Bacillus subtilis mtnD (Acireductone dioxygenase)

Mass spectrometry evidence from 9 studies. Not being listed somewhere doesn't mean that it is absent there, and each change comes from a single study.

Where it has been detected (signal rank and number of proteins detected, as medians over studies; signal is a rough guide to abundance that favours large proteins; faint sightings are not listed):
- pellicle biofilm [no. 91 of 2500 (1 study)]
- cultured cells [no. 750 of 1600 (5 studies, 95 to 1100)]
- spores [no. 940 of 1800 (1 study)]
- spores and germinating cells [no. 930 of 1500 (1 study)]

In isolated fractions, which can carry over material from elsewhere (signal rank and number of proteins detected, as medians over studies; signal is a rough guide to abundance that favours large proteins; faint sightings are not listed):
- cultured cells, cytosol [no. 72 of 1100 (1 study)]

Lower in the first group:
- 1 mM diamide for 1 h vs untreated control — cytosolic proteins of Bacillus subtilis 168 trp+ grown in Belitsky minimal medium — 1.5x (n=3)
- 15 min at 54 °C vs before heat shock, wild type — Bacillus subtilis cultures grown in LB medium at 37 °C — 2.5x (n=3)